# Free amino acids in cultured wild-type mouse bone marrow pre-B cells

Pre-B cells were derived from the bone marrow of wild-type mice, grown in a rich medium of DMEM and IMDM with fetal calf serum, glutamine and pyruvate, then washed and frozen. Free amino acids in the cell pellets were measured by targeted LC-MS/MS. These cells served as the non-transgenic comparison in a study of whether MYC limits autophagy-derived amino acid supply.

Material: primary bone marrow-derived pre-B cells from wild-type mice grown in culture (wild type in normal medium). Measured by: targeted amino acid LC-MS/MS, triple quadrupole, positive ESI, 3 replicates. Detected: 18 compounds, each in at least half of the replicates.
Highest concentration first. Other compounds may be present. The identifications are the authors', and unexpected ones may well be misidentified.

Glutamine
Glutamic acid
Glycine
Aspartic acid
Threonine
Serine
Proline
Alanine: seen in 2 of 3
Methionine
Isoleucine
Valine
Leucine
Tyrosine
Asparagine
Phenylalanine
Arginine: seen in 2 of 3
Histidine
Tryptophan

Glutamine and glutamate lead the pool, consistent with the glutamine-rich medium and the central role of glutamine in lymphocyte metabolism. Essential amino acids such as tryptophan, histidine and arginine sit at the low end.